== Arabidopsis thaliana At5g14590 – Isocitrate dehydrogenase [NADP], chloroplastic/mitochondrial ==

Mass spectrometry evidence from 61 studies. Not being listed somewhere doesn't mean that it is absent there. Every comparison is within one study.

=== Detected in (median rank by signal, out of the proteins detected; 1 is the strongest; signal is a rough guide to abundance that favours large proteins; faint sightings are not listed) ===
cell suspension culture	no. 390 of 4800 (1 study)
leaf epidermis (Arabidopsis thaliana with Fusarium graminearum)	no. 420 of 3600 (1 study)
seedling (Arabidopsis thaliana with Actinacidiphila bryophytorum)	no. 430 of 2400 (1 study)
seedling (Arabidopsis thaliana with Actinacidiphila cocklensis)	no. 430 of 2400 (1 study)
leaf epidermis	no. 560 of 3700 (1 study)
cultured cells	no. 820 of 3500 (3 studies, 480 to 1100)
seedling	no. 920 of 3900 (18 studies, middle half 730 to 1300)
embryo	no. 690 of 1900 (1 study)
seed	no. 1500 of 7800 (1 study)
root	no. 1400 of 5700 (6 studies, 600 to 1900)
shoot	no. 1200 of 4400 (5 studies, 230 to 2100)
whole plant	no. 1400 of 4600 (5 studies, 710 to 2900)
dry seed	no. 1100 of 2800 (1 study)
leaf	no. 1200 of 2900 (10 studies, middle half 1100 to 1200)
mature pollen	no. 1300 of 3700 (1 study)
rosette	no. 1200 of 3100 (4 studies, 940 to 1700)

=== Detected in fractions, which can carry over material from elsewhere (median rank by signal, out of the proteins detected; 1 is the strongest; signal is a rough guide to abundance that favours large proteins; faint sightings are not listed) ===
leaf, soluble fraction	no. 110 of 790 (1 study)
cell suspension culture, soluble fraction	no. 410 of 6000 (1 study)
seed, monosomes	no. 490 of 6300 (1 study)
seed, polysomes	no. 560 of 5300 (1 study)
hypocotyl, cytosol	no. 520 of 2900 (1 study)
cotyledon, soluble fraction	no. 420 of 1800 (1 study)

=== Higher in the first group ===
hypk-1 mutant vs wild type [leaves of Arabidopsis thaliana plants]: 1.5× (n=3)
Cvi-0 vs Col-0, imbibed seeds, monosomal fraction [seeds of Arabidopsis thaliana accession Cvi-0 vs seeds of Arabidopsis thaliana accession Col-0]: 2.3× (n=3)
Cvi-0 vs Col-0, imbibed seeds, polysomal fraction [seeds of Arabidopsis thaliana accession Cvi-0 vs seeds of Arabidopsis thaliana accession Col-0]: 2.3× (n=3)
lincomycin vs untreated, in Col-0 [6-day-old Arabidopsis thaliana Col-0 seedlings]: 1.5× (n=3)
lincomycin vs untreated, in gun1-102 mutant [6-day-old Arabidopsis thaliana gun1-102 mutant seedlings]: 2.2× (n=3)
var1-1 mutant vs wild type, under cold stress at 12 °C [whole Arabidopsis thaliana plants]: 2× (n=3)
carbon starvation vs control with carbon [Arabidopsis thaliana Col-0 plants]: 1.6× (n=4)
carbon starvation vs control with carbon, in atg5 knockout [Arabidopsis thaliana plants]: 1.5× (n=4)
carbon starvation vs control with carbon, in atg8 nine-gene mutant [Arabidopsis thaliana plants]: 1.5× (n=4)

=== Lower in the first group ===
rof1 rof2 double mutant vs wild type, both after heat acclimation at 37 °C [rof1 rof2 double mutant Arabidopsis thaliana seedlings vs wild-type Arabidopsis thaliana seedlings]: 1.7× (n=3)

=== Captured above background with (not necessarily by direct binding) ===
IMTACT affinity-purified vs crude mitochondrial fraction, flower buds [mitochondria from flower buds of Arabidopsis thaliana expressing the IMTACT construct]: 2.3× (n=4)
CASP1-TurboID vs cytosolic TurboID [streptavidin pull-downs from roots of Arabidopsis thaliana seedlings fed biotin]: 7.7× (n=3)
MTF BirA mitochondrial pull-down vs wild-type control pull-down [streptavidin pull-downs of mitochondria from Arabidopsis thaliana root cell cultures]: 2.7× (n=3)
mRACE pull-down of MTF-labelled mitochondria vs wild-type negative control, root cultures [mRACE affinity purifications from Arabidopsis thaliana root cultures]: 2.7× (n=3)
Turbo-FMT pull-down vs Turbo-YFP pull-down [streptavidin pull-downs of biotinylated proteins from Arabidopsis thaliana seedlings]: quantified only in Turbo-FMT (n=3)